Fjoh_0708 Glutamate dehydrogenase, Flavobacterium johnsoniae [A5FM33]

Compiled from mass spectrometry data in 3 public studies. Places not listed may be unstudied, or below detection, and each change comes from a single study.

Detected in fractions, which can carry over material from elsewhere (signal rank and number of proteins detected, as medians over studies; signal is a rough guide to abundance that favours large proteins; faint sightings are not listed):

cultured cells, soluble fraction: rank 12 of 2400 (1 study)
cultured cells, membranes: rank 86 of 1700 (2 studies, 68 to 100)
cultured cells, outer membrane: rank 140 of 1800 (1 study)